Succinate--CoA ligase (suclg1) in Xenopus tropicalis [A0A6I8S5E0]

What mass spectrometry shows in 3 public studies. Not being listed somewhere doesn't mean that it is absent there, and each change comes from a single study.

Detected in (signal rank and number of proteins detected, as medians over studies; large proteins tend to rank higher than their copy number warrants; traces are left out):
• toe tip with claw | rank 200 of 2100 (1 study)
• toe tip | rank 580 of 2300 (1 study)
• embryo | rank 610 of 1900 (1 study)
• back skin | rank 700 of 2100 (1 study)

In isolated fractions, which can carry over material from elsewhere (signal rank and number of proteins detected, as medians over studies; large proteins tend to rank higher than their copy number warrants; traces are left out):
• skin, stratum corneum | rank 350 of 1200 (1 study)

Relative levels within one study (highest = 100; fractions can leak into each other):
• toe tip with claw 100, toe tip 21, back skin 17

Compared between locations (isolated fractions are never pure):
• clawed inner toe tips vs back skin — Xenopus tropicalis — 6.3× higher (n=3)